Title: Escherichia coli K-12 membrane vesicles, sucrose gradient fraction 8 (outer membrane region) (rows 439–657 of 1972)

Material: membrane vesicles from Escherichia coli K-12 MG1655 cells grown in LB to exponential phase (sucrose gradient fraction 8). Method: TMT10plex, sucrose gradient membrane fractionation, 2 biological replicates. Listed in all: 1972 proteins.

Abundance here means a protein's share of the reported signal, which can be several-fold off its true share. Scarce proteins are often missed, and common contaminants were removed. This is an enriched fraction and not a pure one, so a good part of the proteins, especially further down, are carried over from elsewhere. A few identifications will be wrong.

Rank	Gene	Accession	Description	Amount (%)	Annotated in
439	hflX	P25519	GTPase HflX	0.056	cytoplasm
440	malM	P03841	Maltose operon periplasmic protein	0.055	periplasm
441	rpsQ	P0AG63	Small ribosomal subunit protein uS17	0.055	
442	yfdI	P76507	Uncharacterized protein YfdI	0.055	cell membrane
443	fabZ	P0A6Q6	3-hydroxyacyl-[acyl-carrier-protein] dehydratase FabZ	0.055	cytoplasm
444	trpB	P0A879	Tryptophan synthase beta chain	0.055	
445	ravA	P31473	Regulatory ATPase RavA	0.055	cytoplasm and cell inner membrane
446	ydiY	P76206	Uncharacterized protein YdiY	0.054	
447	lysU	P0A8N5	Lysine--tRNA ligase, heat inducible	0.054	cytoplasm
448	asnB	P22106	Asparagine synthetase B [glutamine-hydrolyzing]	0.054	
449	yfaZ	P76471	Outer membrane protein YfaZ	0.054	cell outer membrane
450	ybiS	P0AAX8	Probable L,D-transpeptidase YbiS	0.054	periplasm
451	glnD	P27249	Bifunctional uridylyltransferase/uridylyl-removing enzyme	0.054	
452	nusA	P0AFF6	Transcription termination/antitermination protein NusA	0.053	cytoplasm
453	trhP	P76403	tRNA hydroxylation protein P	0.053	
454	nmpC	P21420	Putative outer membrane porin protein NmpC	0.053	cell outer membrane
455	yibN	P0AG27	Uncharacterized protein YibN	0.052	
456	cyaA	P00936	Adenylate cyclase	0.052	cytoplasm
457	dtpA	P77304	Dipeptide and tripeptide permease A	0.052	cell inner membrane
458	ybaY	P77717	Uncharacterized lipoprotein YbaY	0.052	cell membrane
459	gnd	P00350	6-phosphogluconate dehydrogenase, decarboxylating	0.051	
460	gatC	P69831	PTS system galactitol-specific EIIC component	0.051	cell inner membrane
461	pssA	P23830	CDP-diacylglycerol--serine O-phosphatidyltransferase PssA	0.051	cytoplasm and cell inner membrane
462	trkA	P0AGI8	Trk system potassium uptake protein TrkA	0.051	cell inner membrane
463	cdh	P06282	CDP-diacylglycerol pyrophosphatase	0.051	cell inner membrane
464	hybC	P0ACE0	Hydrogenase-2 large chain	0.051	cell membrane
465	ynbE	P64448	Outer membrane lipoprotein YnbE	0.05	cell outer membrane
466	rluB	P37765	Ribosomal large subunit pseudouridine synthase B	0.05	
467	amiD	P75820	N-acetylmuramoyl-L-alanine amidase AmiD	0.05	cell outer membrane
468	fbp	P0A993	Fructose-1,6-bisphosphatase class 1	0.05	cytoplasm
469	ribF	P0AG40	Bifunctional riboflavin kinase/FMN adenylyltransferase	0.05	
470	maeB	P76558	NADP-dependent malic enzyme	0.05	
471	arcA	P0A9Q1	Aerobic respiration control protein ArcA	0.05	cytoplasm
472	rhlE	P25888	ATP-dependent RNA helicase RhlE	0.05	cytoplasm
473	ychF	P0ABU2	Ribosome-binding ATPase YchF	0.05	
474	fadE	Q47146	Acyl-coenzyme A dehydrogenase	0.05	
475	ybeZ	P0A9K3	PhoH-like protein	0.049	cytoplasm
476	macB	P75831	Macrolide export ATP-binding/permease protein MacB	0.049	cell inner membrane
477	infC	P0A707	Translation initiation factor IF-3	0.049	cytoplasm
478	lolC	P0ADC3	Lipoprotein-releasing system transmembrane protein LolC	0.049	cell inner membrane
479	malF	P02916	Maltose/maltodextrin transport system permease protein MalF	0.049	cell inner membrane
480	pmbA	P0AFK0	Metalloprotease PmbA	0.049	cytoplasm
481	yheO	P64624	Uncharacterized protein YheO	0.049	
482	ispA	P22939	Farnesyl diphosphate synthase	0.049	cytoplasm
483	cadA	P0A9H3	Inducible lysine decarboxylase	0.049	cytoplasm
484	cydB	P0ABK2	Cytochrome bd-I ubiquinol oxidase subunit 2	0.049	cell inner membrane
485	envC	P37690	Murein hydrolase activator EnvC	0.049	periplasm
486	dacB	P24228	D-alanyl-D-alanine carboxypeptidase DacB	0.048	periplasm
487	avtA	P09053	Valine--pyruvate aminotransferase	0.048	cytoplasm
488	waaU	P27242	Putative lipopolysaccharide heptosyltransferase 4	0.048	
489	preT	P76440	NAD-dependent dihydropyrimidine dehydrogenase subunit PreT	0.048	
490	rpsN	P0AG59	Small ribosomal subunit protein uS14	0.048	
491	glpX	P0A9C9	Fructose-1,6-bisphosphatase 1 class 2	0.048	cytoplasm
492	yjgR	P39342	Uncharacterized protein YjgR	0.048	
493	lptA	P0ADV1	Lipopolysaccharide export system protein LptA	0.048	periplasm
494	trhO	P24188	tRNA uridine(34) hydroxylase	0.048	
495	degQ	P39099	Periplasmic pH-dependent serine endoprotease DegQ	0.048	periplasm
496	tolQ	P0ABU9	Tol-Pal system protein TolQ	0.048	cell inner membrane
497	rcsC	P0DMC5	Sensor histidine kinase RcsC	0.048	cell inner membrane
498	oppB	P0AFH2	Oligopeptide transport system permease protein OppB	0.048	cell inner membrane
499	napA	P33937	Periplasmic nitrate reductase	0.048	periplasm
500	hemX	P09127	Protein HemX	0.048	cell inner membrane
501	tolB	P0A855	Tol-Pal system protein TolB	0.047	periplasm
502	pncB	P18133	Nicotinate phosphoribosyltransferase	0.047	
503	rpsU	P68679	Small ribosomal subunit protein bS21	0.047	
504	ftsX	P0AC30	Cell division protein FtsX	0.047	cell inner membrane
505	qmcA	P0AA53	Protein QmcA	0.047	cell inner membrane
506	topA	P06612	DNA topoisomerase 1	0.047	
507	tdcD	P11868	Propionate kinase	0.047	
508	yajI	P46122	Uncharacterized lipoprotein YajI	0.047	cell membrane
509	pepB	P37095	Peptidase B	0.047	cytoplasm
510	rlmL	P75864	Ribosomal RNA large subunit methyltransferase K/L	0.046	cytoplasm
511	miaB	P0AEI1	tRNA-2-methylthio-N(6)-dimethylallyladenosine synthase	0.046	cytoplasm
512	pgk	P0A799	Phosphoglycerate kinase	0.046	cytoplasm
513	ygiQ	Q46861	UPF0313 protein YgiQ	0.046	
514	pflA	P0A9N4	Pyruvate formate-lyase 1-activating enzyme	0.046	cytoplasm
515	hemY	P0ACB7	Protein HemY	0.046	cell inner membrane
516	yfcH	P77775	Epimerase family protein YfcH	0.046	
517	waaZ	P27241	Probable 3-deoxy-manno-octulosonic acid transferase	0.046	cytoplasm
518	fliF	P25798	Flagellar M-ring protein	0.045	cell inner membrane and bacterial flagellum basal body
519	djlA	P31680	Co-chaperone protein DjlA	0.045	cell inner membrane
520	ybjX	P75829	Uncharacterized protein YbjX	0.045	
521	barA	P0AEC5	Signal transduction histidine-protein kinase BarA	0.045	cell inner membrane
522	tyrS	P0AGJ9	Tyrosine--tRNA ligase	0.045	cytoplasm
523	srlE	P56580	PTS system glucitol/sorbitol-specific EIIB component	0.045	cell inner membrane
524	glnQ	P10346	Glutamine transport ATP-binding protein GlnQ	0.045	cell inner membrane
525	sapA	Q47622	Probable ABC transporter periplasmic-binding protein SapA	0.045	periplasm
526	yfhG	P0AD44	Uncharacterized protein YfhG	0.045	
527	yhjJ	P37648	Protein YhjJ	0.045	periplasm
528	aspS	P21889	Aspartate--tRNA ligase	0.044	cytoplasm
529	yfiF	P0AGJ5	Uncharacterized tRNA/rRNA methyltransferase YfiF	0.044	
530	surA	P0ABZ6	Chaperone SurA	0.044	periplasm
531	dppD	P0AAG0	Dipeptide transport ATP-binding protein DppD	0.044	cell inner membrane
532	tyrA	P07023	T-protein	0.043	cytoplasm
533	sucD	P0AGE9	Succinate--CoA ligase [ADP-forming] subunit alpha	0.043	
534	rep	P09980	ATP-dependent DNA helicase Rep	0.043	
535	oppA	P23843	Periplasmic oligopeptide-binding protein OppA	0.043	periplasm
536	nanT	P41036	Sialic acid transporter NanT	0.043	cell inner membrane
537	ybdG	P0AAT4	Mechanosensing system component YbdG	0.043	cell inner membrane
538	preA	P25889	NAD-dependent dihydropyrimidine dehydrogenase subunit PreA	0.043	
539	uacR	Q46802	Putative uric acid sigma-54-dependent transcriptional regulator UacR	0.043	
540	pyrF	P08244	Orotidine 5'-phosphate decarboxylase	0.042	
541	proV	P14175	Glycine betaine/proline betaine transport system ATP-binding protein ProV	0.042	cell inner membrane
542	mscS	P0C0S1	Small-conductance mechanosensitive channel	0.042	cell inner membrane
543	glgA	P0A6U8	Glycogen synthase	0.042	
544	nanA	P0A6L4	N-acetylneuraminate lyase	0.042	cytoplasm
545	exbB	P0ABU7	Biopolymer transport protein ExbB	0.042	cell inner membrane
546	pheA	P0A9J8	Bifunctional chorismate mutase/prephenate dehydratase	0.041	cytoplasm
547	mcrB	P15005	Type IV methyl-directed restriction enzyme EcoKMcrB subunit	0.041	
548	narX	P0AFA2	Nitrate/nitrite sensor protein NarX	0.041	cell inner membrane
549	srlD	P05707	Sorbitol-6-phosphate 2-dehydrogenase	0.041	
550	yafT	P77339	Uncharacterized lipoprotein YafT	0.041	cell membrane
551	tatB	P69425	Sec-independent protein translocase protein TatB	0.041	cell inner membrane
552	proP	P0C0L7	Proline/betaine transporter	0.041	cell inner membrane
553	bamE	P0A937	Outer membrane protein assembly factor BamE	0.041	cell outer membrane
554	cydC	P23886	Glutathione/L-cysteine transport system ATP-binding/permease protein CydC	0.041	cell inner membrane
555	ycaO	P75838	Ribosomal protein S12 methylthiotransferase accessory factor YcaO	0.041	
556	pqiC	P0AB10	Intermembrane transport lipoprotein PqiC	0.04	cell outer membrane
557	hemN	P32131	Oxygen-independent coproporphyrinogen III oxidase	0.04	cytoplasm
558	fbaA	P0AB71	Fructose-bisphosphate aldolase class 2	0.04	
559	lptB	P0A9V1	Lipopolysaccharide export system ATP-binding protein LptB	0.04	cytoplasm and cell inner membrane
560	glgB	P07762	1,4-alpha-glucan branching enzyme GlgB	0.04	
561	ftsA	P0ABH0	Cell division protein FtsA	0.04	cell inner membrane
562	htrL	P25666	Protein HtrL	0.04	
563	ygiB	P0ADT2	UPF0441 protein YgiB	0.039	
564	rseP	P0AEH1	Regulator of sigma-E protease RseP	0.039	cell inner membrane
565	murG	P17443	UDP-N-acetylglucosamine--N-acetylmuramyl-(pentapeptide) pyrophosphoryl-undecaprenol N-acetylglucosamine transferase	0.039	cell inner membrane
566	lolD	P75957	Lipoprotein-releasing system ATP-binding protein LolD	0.039	cell inner membrane
567	exuR	P0ACL2	Exu regulon transcriptional regulator	0.039	
568	yfeX	P76536	Dye-decolorizing peroxidase YfeX	0.039	cytoplasm
569	tatA	P69428	Sec-independent protein translocase protein TatA	0.039	cell inner membrane
570	clsA	P0A6H8	Cardiolipin synthase A	0.039	cell inner membrane
571	atpB	P0AB98	ATP synthase subunit a	0.039	cell inner membrane
572	folC	P08192	Dihydrofolate synthase/folylpolyglutamate synthase	0.039	
573	crr	P69783	PTS system glucose-specific EIIA component	0.039	cytoplasm
574	ycbZ	P75867	Putative Lon protease homolog	0.039	
575	ygjR	P42599	Uncharacterized oxidoreductase YgjR	0.039	
576	dsdX	P08555	D-serine transporter DsdX	0.039	cell inner membrane
577	ybjL	P60869	Putative transport protein YbjL	0.039	cell membrane
578	uvrA	P0A698	UvrABC system protein A	0.038	cytoplasm
579	gpmB	P0A7A2	Probable phosphoglycerate mutase GpmB	0.038	
580	mqo	P33940	Malate:quinone oxidoreductase	0.038	
581	uspA	P0AED0	Universal stress protein A	0.038	cytoplasm
582	wbbJ	P37750	Putative lipopolysaccharide biosynthesis O-acetyl transferase WbbJ	0.038	
583	waaJ	P27129	Lipopolysaccharide 1,2-glucosyltransferase	0.037	cell inner membrane
584	mlaF	P63386	Intermembrane phospholipid transport system ATP-binding protein MlaF	0.037	cell inner membrane
585	gatA	P69828	PTS system galactitol-specific EIIA component	0.037	cytoplasm
586	fadJ	P77399	Fatty acid oxidation complex subunit alpha	0.037	cytoplasm
587	glf	P37747	UDP-galactopyranose mutase	0.037	
588	yciK	P31808	Uncharacterized oxidoreductase YciK	0.037	
589	maeA	P26616	NAD-dependent malic enzyme	0.036	
590	tcyN	P37774	L-cystine transport system ATP-binding protein TcyN	0.036	cell inner membrane
591	dgcJ	P76237	Probable diguanylate cyclase DgcJ	0.036	cell inner membrane
592	otsA	P31677	Trehalose-6-phosphate synthase	0.036	
593	cadC	P23890	Transcriptional activator CadC	0.036	cell inner membrane
594	helD	P15038	DNA helicase IV	0.036	
595	glpB	P13033	Anaerobic glycerol-3-phosphate dehydrogenase subunit B	0.036	cell inner membrane
596	lhgD	P37339	L-2-hydroxyglutarate dehydrogenase	0.036	cell inner membrane
597	trpS	P00954	Tryptophan--tRNA ligase	0.036	cytoplasm
598	waaQ	P25742	Lipopolysaccharide heptosyltransferase 3	0.036	
599	hldD	P67910	ADP-L-glycero-D-manno-heptose-6-epimerase	0.036	
600	mdtA	P76397	Multidrug resistance protein MdtA	0.036	cell inner membrane
601	murF	P11880	UDP-N-acetylmuramoyl-tripeptide--D-alanyl-D-alanine ligase	0.036	cytoplasm
602	pykA	P21599	Pyruvate kinase II	0.036	
603	wecF	P56258	TDP-N-acetylfucosamine:lipid II N-acetylfucosaminyltransferase	0.036	cell inner membrane
604	glnG	P0AFB8	DNA-binding transcriptional regulator NtrC	0.035	cytoplasm
605	rpoE	P0AGB6	ECF RNA polymerase sigma-E factor	0.035	cytoplasm
606	mrdB	P0ABG7	Peptidoglycan glycosyltransferase MrdB	0.035	cell inner membrane
607	waaA	P0AC75	3-deoxy-D-manno-octulosonic acid transferase	0.035	cell inner membrane
608	deoB	P0A6K6	Phosphopentomutase	0.035	cytoplasm
609	yejM	P0AD27	Inner membrane protein YejM	0.035	cell inner membrane
610	fabB	P0A953	3-oxoacyl-[acyl-carrier-protein] synthase 1	0.035	cytoplasm
611	lnt	P23930	Apolipoprotein N-acyltransferase	0.035	cell inner membrane
612	bcsB	P37652	Cyclic di-GMP-binding protein	0.035	cell inner membrane
613	mlaD	P64604	Intermembrane phospholipid transport system binding protein MlaD	0.035	cell inner membrane
614	dedD	P09549	Cell division protein DedD	0.035	cell inner membrane
615	tdcA	P0ACQ7	HTH-type transcriptional regulator TdcA	0.035	
616	potB	P0AFK4	Spermidine/putrescine transport system permease protein PotB	0.035	cell inner membrane
617	smpB	P0A832	SsrA-binding protein	0.035	cytoplasm
618	wecA	P0AC78	Undecaprenyl-phosphate alpha-N-acetylglucosaminyl 1-phosphate transferase	0.035	cell inner membrane
619	gltL	P0AAG3	Glutamate/aspartate import ATP-binding protein GltL	0.034	cell inner membrane
620	tcdA	Q46927	tRNA threonylcarbamoyladenosine dehydratase	0.034	membrane
621	yegR	P76406	Uncharacterized protein YegR	0.034	
622	waaY	P27240	Lipopolysaccharide core heptose(II) kinase WaaY	0.034	
623	rnb	P30850	Exoribonuclease 2	0.034	cytoplasm
624	putP	P07117	Sodium/proline symporter	0.034	cell inner membrane
625	ilvA	P04968	L-threonine dehydratase biosynthetic IlvA	0.034	
626	dnaG	P0ABS5	DNA primase	0.034	
627	csrD	P13518	RNase E specificity factor CsrD	0.034	cell membrane
628	yeiR	P33030	Zinc chaperone YeiR	0.034	
629	ybaL	P39830	Putative cation/proton antiporter YbaL	0.034	cell inner membrane
630	uspF	P37903	Universal stress protein F	0.034	
631	phoQ	P23837	Sensor protein PhoQ	0.034	cell inner membrane
632	rfbB	P37759	dTDP-glucose 4,6-dehydratase 1	0.034	
633	yigA	P23305	Uncharacterized protein YigA	0.034	
634	ubiA	P0AGK1	4-hydroxybenzoate octaprenyltransferase	0.034	cell inner membrane
635	hsdS	P05719	Type I restriction enzyme EcoKI specificity subunit	0.034	
636	uvrY	P0AED5	Response regulator UvrY	0.033	cytoplasm
637	talB	P0A870	Transaldolase B	0.033	cytoplasm
638	pgi	P0A6T1	Glucose-6-phosphate isomerase	0.033	cytoplasm
639	mdtK	P37340	Multidrug resistance protein MdtK	0.033	cell inner membrane
640	add	P22333	Adenosine deaminase	0.033	
641	sapD	P0AAH4	Putrescine export system ATP-binding protein SapD	0.033	cell inner membrane
642	sbcC	P13458	Nuclease SbcCD subunit C	0.033	
643	ubiB	P0A6A0	Probable protein kinase UbiB	0.033	cell inner membrane
644	plaP	P0AA47	Low-affinity putrescine importer PlaP	0.033	cell inner membrane
645	dctA	P0A830	Aerobic C4-dicarboxylate transport protein	0.033	cell inner membrane
646	waaG	P25740	Lipopolysaccharide glucosyltransferase WaaG	0.033	cell inner membrane
647	epd	P0A9B6	D-erythrose-4-phosphate dehydrogenase	0.033	cytoplasm
648	sucC	P0A836	Succinate--CoA ligase [ADP-forming] subunit beta	0.033	
649	lolE	P75958	Lipoprotein-releasing system transmembrane protein LolE	0.033	cell inner membrane
650	yfiB	P07021	Putative lipoprotein YfiB	0.033	cell membrane
651	dhaM	P37349	PEP-dependent dihydroxyacetone kinase, phosphoryl donor subunit DhaM	0.033	
652	yniB	P76208	Uncharacterized protein YniB	0.033	cell membrane
653	rbbA	P37624	Ribosome-associated ATPase	0.033	cell inner membrane
654	nuoL	P33607	NADH-quinone oxidoreductase subunit L	0.032	cell inner membrane
655	rpmG	P0A7N9	Large ribosomal subunit protein bL33	0.032	
656	thyA	P0A884	Thymidylate synthase	0.032	cytoplasm
657	guaC	P60560	GMP reductase	0.032	